Plasma lipids of chow-fed 129S6/SvEvTac mice

Blood plasma was collected from 129S6/SvEvTac mice kept on standard grain-based chow, after a 2-hour fast. Lipids were extracted with isopropanol and measured by reversed-phase (C8) liquid chromatography–mass spectrometry in positive ion mode, which captures phosphatidylcholines, lysophospholipids, cholesteryl esters, triacylglycerols, sphingomyelins and related classes. In the study these mice were the chow group for comparisons with high-fat feeding and with other mouse strains.

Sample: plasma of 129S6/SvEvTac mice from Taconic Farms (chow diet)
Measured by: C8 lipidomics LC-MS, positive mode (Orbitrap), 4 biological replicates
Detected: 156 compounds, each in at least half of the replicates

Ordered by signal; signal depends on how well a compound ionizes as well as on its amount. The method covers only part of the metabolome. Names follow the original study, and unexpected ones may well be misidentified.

LPC 16:0
LPC 18:2
PC 34:2
LPC 18:0
LPC 20:3
PC 36:2
LPC 18:1
PC 38:6
PC 36:3
CE 18:2
PC 34:1
PC 36:4
PC 38:4
PC 40:6
LPC 22:6
LPC 20:4
TG 52:3
CE 20:4
TG 54:4
PC 40:9
TG 52:4
CE 22:6
TG 56:8
PC 16:0_20:4
TG 52:2
CE 20:5
TG 54:5
PC 36:1
TG 56:7
TG 54:3
PC 38:3
TG 50:2
SM 18:1;O2/16:0
LPC 16:1
TG 50:3
TG 52:5
CE 18:1
PC 32:0
TG 50:1
PC 34:3
TG 54:7
PC 38:2
SM 18:1;O2/22:0
TG 58:8
TG 54:6
LPE 16:0
LPE 18:2
LPE 18:0
TG 58:10
LPE 22:6
TG 56:6
TG 54:2
TG 56:9
CE 20:3
PC 34:0
TG 52:1
PC P-34:1 or PC O-34:2
PC P-36:3 or PC O-36:4
CE 18:3
TG 50:4
SM 18:1;O2/24:0
TG 56:4
LPE 20:4
TG 48:2
LPC 14:0
PC 32:1
PE 38:6
LPE 18:1
PC P-16:0/20:4 or PC O-16:1/20:4
TG 58:7
PC 40:10
SM 18:1;O2/16:1
TG 48:1
TG 60:12
PC P-34:1
TG 52:6
CE 16:1
TG 58:11
TG 48:0
TG 56:3
PE 36:2
PE P-38:6 or PE O-38:7
CE 16:0
TG 54:8
PC P-38:6 or PC O-38:7
PC P-34:2 or PC O-34:3
PE 38:4
SM 18:1;O2/18:0
TG 50:0
PC P-36:1 or PC O-36:2
PC P-38:3 or PC O-38:4
PE 40:6
PE P-40:6 or PE O-40:7
PC P-36:5
SM 18:1;O2/20:0
TG 46:0
CE 22:5
TG 58:6
PC 36:0
PC 32:2
PE 38:5
TG 48:3
PI 34:0
MG 18:0
PE 36:3
TG 56:2
DG 36:3
CE 22:4
PC P-40:6 or PC O-40:7
DG 32:0
PE P-44:12 or PE O-44:13
PE P-36:4 or PE O-36:5
PS 34:0
PE P-38:4 or PE O-38:5
PE 36:4
DG 36:2
TG 52:7
TG 52:0
DG 36:4
TG 44:0
DG 34:2
PS 18:0_22:6
DG 36:0
TG 46:1
PC P-38:5 or PC O-38:6
PC 30:0
MG 16:1
SM 18:1;O2/14:0
DG 34:1
PC P-36:0 or PC O-36:1
PE P-36:2 or PE O-36:3
PE P-34:2 or PE O-34:3
DG 34:0
PE P-38:5 or PE O-38:6
PE 34:0
TG 46:2
PE 36:1
Cer 18:1;O2/24:0
Cer 18:1;O2/22:0
TG 48:4
Cer 18:1;O2/24:1
PC 34:4
PE P-34:1 or PE O-34:2
TG 42:0
PS P-36:1 or PS O-36:2
PS P-36:0 or PS O-36:1
SM 18:1;O2/18:2
TG 46:3
DG 36:1
DG 34:3
TG 44:1
DG 38:5
DG 30:0
TG 56:1
Cer 18:1;O2/16:0
DG 32:1

Lysophosphatidylcholines (LPC 16:0, 18:2, 18:0, 20:3) and the major phosphatidylcholines (PC 34:2, PC 36:2) head the list, with cholesteryl linoleate the leading cholesteryl ester. Choline-containing lipids ionise very efficiently in positive mode, so peak areas favour them and cannot be read as amounts compared across lipid classes.